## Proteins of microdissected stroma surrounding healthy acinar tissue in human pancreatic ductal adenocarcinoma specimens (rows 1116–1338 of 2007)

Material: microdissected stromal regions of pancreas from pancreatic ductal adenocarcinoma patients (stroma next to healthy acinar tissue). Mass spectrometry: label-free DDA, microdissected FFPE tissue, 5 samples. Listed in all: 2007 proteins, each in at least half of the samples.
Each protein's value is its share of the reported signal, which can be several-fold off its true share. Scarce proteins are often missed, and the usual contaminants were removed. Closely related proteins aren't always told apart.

| Gene name | Protein id | Share (ppm) | Seen in |
| --- | --- | --- | --- |
| ITIH3 | Q06033 | 27 | 4/5 |
| PRPS1 | P60891 | 27 | 5/5 |
| CMBL | Q96DG6 | 27 | 5/5 |
| NDUFA9 | Q16795 | 27 | 5/5 |
| DECR1 | Q16698 | 27 | 5/5 |
| GLRX5 | Q86SX6 | 27 | 5/5 |
| MRPL19 | P49406 | 27 | 5/5 |
| TMED2 | Q15363 | 27 | 5/5 |
| FLOT2 | Q14254 | 27 | 5/5 |
| GPS1 | Q13098 | 27 | 5/5 |
| DNPH1 | O43598 | 27 | 5/5 |
| HINT1 | P49773 | 27 | 5/5 |
| FLOT1 | O75955 | 27 | 4/5 |
| COL4A1 | P02462 | 27 | 5/5 |
| LMF2 | Q9BU23 | 27 | 5/5 |
| AP2B1 | P63010 | 27 | 5/5 |
| UBR4 | Q5T4S7 | 26 | 4/5 |
| PRKAG1 | P54619 | 26 | 5/5 |
| ADD3 | Q9UEY8 | 26 | 5/5 |
| ATP13A1 | Q9HD20 | 26 | 4/5 |
| MAGT1 | Q9H0U3 | 26 | 4/5 |
| ARL6IP5 | O75915 | 26 | 5/5 |
| NADK2 | Q4G0N4 | 26 | 4/5 |
| UQCRQ | O14949 | 26 | 5/5 |
| DPEP1 | P16444 | 26 | 5/5 |
| ELAPOR1 | Q6UXG2 | 26 | 3/5 |
| PLRG1 | O43660 | 26 | 4/5 |
| DDX19B | Q9UMR2 | 25 | 5/5 |
| TUBAL3 | A6NHL2 | 25 | 5/5 |
| PSMD7 | P51665 | 25 | 5/5 |
| CHMP6 | Q96FZ7 | 25 | 3/5 |
| PGRMC2 | O15173 | 25 | 5/5 |
| GCN1 | Q92616 | 25 | 5/5 |
| DBNL | Q9UJU6 | 25 | 4/5 |
| SPTBN2 | O15020 | 25 | 5/5 |
| ATP5PB | P24539 | 25 | 5/5 |
| DNAJC8 | O75937 | 25 | 5/5 |
| ATIC | P31939 | 25 | 5/5 |
| G3BP1 | Q13283 | 25 | 5/5 |
| TGFB1I1 | O43294 | 25 | 5/5 |
| CTBP1 | Q13363 | 25 | 4/5 |
| EFEMP2 | O95967 | 25 | 5/5 |
| ATP5ME | P56385 | 25 | 5/5 |
| GLG1 | Q92896 | 25 | 5/5 |
| TJP2 | Q9UDY2 | 24 | 4/5 |
| API5 | Q9BZZ5 | 24 | 5/5 |
| CAVIN3 | Q969G5 | 24 | 5/5 |
| CELA2B | P08218 | 24 | 5/5 |
| TKFC | Q3LXA3 | 24 | 5/5 |
| SDHB | P21912 | 24 | 5/5 |
| EPS15L1 | Q9UBC2 | 24 | 5/5 |
| CPT2 | P23786 | 24 | 4/5 |
| ALDH1B1 | P30837 | 24 | 5/5 |
| MX2 | P20592 | 24 | 5/5 |
| PYGL | P06737 | 24 | 5/5 |
| ZMPSTE24 | O75844 | 24 | 5/5 |
| ELAVL1 | Q15717 | 24 | 5/5 |
| ERLIN2 | O94905 | 24 | 5/5 |
| CRK | P46108 | 23 | 5/5 |
| HEXA | P06865 | 23 | 5/5 |
| LSAMP | Q13449 | 23 | 3/5 |
| PNN | Q9H307 | 23 | 5/5 |
| CTNNB1 | P35222 | 23 | 5/5 |
| SLC39A7 | Q92504 | 23 | 5/5 |
| AP1B1 | Q10567 | 23 | 5/5 |
| ALDH1A2 | O94788 | 23 | 4/5 |
| C8B | P07358 | 23 | 5/5 |
| LRRFIP1 | Q32MZ4 | 23 | 5/5 |
| MSLN | Q13421 | 23 | 3/5 |
| GOLM2 | Q6P4E1 | 23 | 4/5 |
| SERPINB8 | P50452 | 23 | 5/5 |
| QSOX1 | O00391 | 23 | 5/5 |
| THY1 | P04216 | 23 | 3/5 |
| BCAM | P50895 | 23 | 5/5 |
| SYNPO2 | Q9UMS6 | 22 | 4/5 |
| LACTB | P83111 | 22 | 4/5 |
| C7 | P10643 | 22 | 5/5 |
| IST1 | P53990 | 22 | 4/5 |
| EIF2B4 | Q9UI10 | 22 | 4/5 |
| SYNPO | Q8N3V7 | 22 | 4/5 |
| UQCRC1 | P31930 | 22 | 4/5 |
| CLPS | P04118 | 22 | 4/5 |
| PPP2R2A | P63151 | 22 | 4/5 |
| COX5B | P10606 | 22 | 5/5 |
| UFM1 | P61960 | 22 | 5/5 |
| LETM1 | O95202 | 22 | 4/5 |
| RHOA | P61586 | 22 | 4/5 |
| TIMP3 | P35625 | 22 | 5/5 |
| NNT | Q13423 | 22 | 5/5 |
| SNRPD3 | P62318 | 22 | 5/5 |
| MIA2 | Q96PC5 | 22 | 3/5 |
| PAPSS2 | O95340 | 22 | 5/5 |
| H2AC6 | Q93077 | 21 | 4/5 |
| PPIF | P30405 | 21 | 5/5 |
| BANF1 | O75531 | 21 | 5/5 |
| AP1M1 | Q9BXS5 | 21 | 5/5 |
| PSMD5 | Q16401 | 21 | 5/5 |
| EIF3F | O00303 | 21 | 4/5 |
| RPS24 | P62847 | 21 | 5/5 |
| TNS3 | Q68CZ2 | 21 | 5/5 |
| GNAI1 | P63096 | 21 | 5/5 |
| FN3KRP | Q9HA64 | 21 | 5/5 |
| SNF8 | Q96H20 | 21 | 4/5 |
| PRMT5 | O14744 | 21 | 5/5 |
| RAB21 | Q9UL25 | 21 | 4/5 |
| TUBB3 | Q13509 | 21 | 5/5 |
| KHDRBS1 | Q07666 | 21 | 4/5 |
| HNRNPAB | Q99729 | 21 | 5/5 |
| HCLS1 | P14317 | 21 | 4/5 |
| C1QBP | Q07021 | 21 | 5/5 |
| RPL36AL | Q969Q0 | 21 | 3/5 |
| EVPL | Q92817 | 21 | 5/5 |
| CD9 | P21926 | 21 | 4/5 |
| SMPDL3B | Q92485 | 20 | 4/5 |
| ANKFY1 | Q9P2R3 | 20 | 3/5 |
| AGL | P35573 | 20 | 5/5 |
| NUCB2 | P80303 | 20 | 4/5 |
| LYPLA2 | O95372 | 20 | 4/5 |
| GPX3 | P22352 | 20 | 5/5 |
| SRRT | Q9BXP5 | 20 | 4/5 |
| UQCRFS1 | P47985 | 20 | 5/5 |
| SHPK | Q9UHJ6 | 20 | 4/5 |
| RAB6A | P20340 | 20 | 5/5 |
| LAMB3 | Q13751 | 20 | 5/5 |
| PNPO | Q9NVS9 | 20 | 5/5 |
| IGHG4 | P01861 | 20 | 4/5 |
| CFHR1 | Q03591 | 20 | 4/5 |
| SLC35B2 | Q8TB61 | 20 | 3/5 |
| ECHS1 | P30084 | 20 | 5/5 |
| COPE | O14579 | 20 | 5/5 |
| ATP5MG | O75964 | 20 | 4/5 |
| WARS1 | P23381 | 20 | 5/5 |
| BOLA2 | Q9H3K6 | 20 | 5/5 |
| TBL2 | Q9Y4P3 | 20 | 5/5 |
| SRSF9 | Q13242 | 20 | 5/5 |
| RHOG | P84095 | 19 | 5/5 |
| RAB8B | Q92930 | 19 | 3/5 |
| AKR7A3 | O95154 | 19 | 3/5 |
| P3H1 | Q32P28 | 19 | 5/5 |
| EPS8L1 | Q8TE68 | 19 | 5/5 |
| TECR | Q9NZ01 | 19 | 5/5 |
| RPS27 | P42677 | 19 | 4/5 |
| CD248 | Q9HCU0 | 19 | 5/5 |
| RECQL | P46063 | 19 | 5/5 |
| APMAP | Q9HDC9 | 19 | 5/5 |
| GBA1 | P04062 | 19 | 3/5 |
| ITGAV | P06756 | 19 | 5/5 |
| HARS1 | P12081 | 19 | 5/5 |
| CHDH | Q8NE62 | 19 | 5/5 |
| CYRIB | Q9NUQ9 | 19 | 5/5 |
| ARFIP2 | P53365 | 19 | 4/5 |
| APOL1 | O14791 | 19 | 4/5 |
| COPS3 | Q9UNS2 | 19 | 4/5 |
| SNX18 | Q96RF0 | 19 | 5/5 |
| PEA15 | Q15121 | 19 | 4/5 |
| ATP6V1H | Q9UI12 | 19 | 5/5 |
| SRSF7 | Q16629 | 19 | 5/5 |
| SERPINF2 | P08697 | 19 | 5/5 |
| CST6 | Q15828 | 19 | 4/5 |
| TMX1 | Q9H3N1 | 19 | 5/5 |
| MAPK1 | P28482 | 18 | 4/5 |
| PFN2 | P35080 | 18 | 4/5 |
| TPP1 | O14773 | 18 | 5/5 |
| TST | Q16762 | 18 | 4/5 |
| TIMP1 | P01033 | 18 | 5/5 |
| RANBP1 | P43487 | 18 | 5/5 |
| ABCD3 | P28288 | 18 | 5/5 |
| GSTK1 | Q9Y2Q3 | 18 | 5/5 |
| PLTP | P55058 | 18 | 4/5 |
| IGFBP7 | Q16270 | 18 | 3/5 |
| KANK2 | Q63ZY3 | 18 | 4/5 |
| SERPINA4 | P29622 | 18 | 5/5 |
| SBDS | Q9Y3A5 | 18 | 4/5 |
| RSU1 | Q15404 | 18 | 5/5 |
| FBL | P22087 | 18 | 5/5 |
| PSMD12 | O00232 | 18 | 5/5 |
| ATL3 | Q6DD88 | 18 | 5/5 |
| PAWR | Q96IZ0 | 18 | 4/5 |
| EEF1E1 | O43324 | 18 | 5/5 |
| ATP6V1D | Q9Y5K8 | 18 | 5/5 |
| ATP5F1C | P36542 | 17 | 5/5 |
| AGT | P01019 | 17 | 4/5 |
| IPO5 | O00410 | 17 | 4/5 |
| PSMB3 | P49720 | 17 | 5/5 |
| EIF3J | O75822 | 17 | 5/5 |
| EPHX2 | P34913 | 17 | 4/5 |
| PAFAH1B1 | P43034 | 17 | 5/5 |
| PDCD10 | Q9BUL8 | 17 | 5/5 |
| SPCS1 | Q9Y6A9 | 17 | 4/5 |
| CAPNS2 | Q96L46 | 17 | 5/5 |
| CBR1 | P16152 | 17 | 5/5 |
| RUVBL1 | Q9Y265 | 17 | 5/5 |
| MAP1B | P46821 | 17 | 5/5 |
| SERPINA5 | P05154 | 17 | 4/5 |
| ANP32E | Q9BTT0 | 17 | 4/5 |
| GPNMB | Q14956 | 17 | 4/5 |
| TRIM25 | Q14258 | 17 | 5/5 |
| MAT2A | P31153 | 17 | 5/5 |
| CORO7 | P57737 | 17 | 4/5 |
| GNA11 | P29992 | 17 | 5/5 |
| ASNS | P08243 | 17 | 5/5 |
| XPO1 | O14980 | 16 | 5/5 |
| SLC4A1 | P02730 | 16 | 5/5 |
| IGHV3-33 | P01772 | 16 | 4/5 |
| TMED3 | Q9Y3Q3 | 16 | 5/5 |
| SRPRB | Q9Y5M8 | 16 | 5/5 |
| STT3B | Q8TCJ2 | 16 | 5/5 |
| RO60 | P10155 | 16 | 5/5 |
| NFS1 | Q9Y697 | 16 | 4/5 |
| ZNF185 | O15231 | 16 | 3/5 |
| MCTS1 | Q9ULC4 | 16 | 4/5 |
| PPCS | Q9HAB8 | 16 | 5/5 |
| GBP2 | P32456 | 16 | 4/5 |
| CD151 | P48509 | 16 | 5/5 |
| IFIT1 | P09914 | 16 | 5/5 |
| NQO1 | P15559 | 16 | 4/5 |
| SAMM50 | Q9Y512 | 16 | 5/5 |
| SEMG2 | Q02383 | 16 | 4/5 |
| HMGCS2 | P54868 | 16 | 5/5 |
| AMPD2 | Q01433 | 16 | 4/5 |
| KPNA4 | O00629 | 16 | 5/5 |
| CYB5R1 | Q9UHQ9 | 16 | 5/5 |
| CDH1 | P12830 | 16 | 5/5 |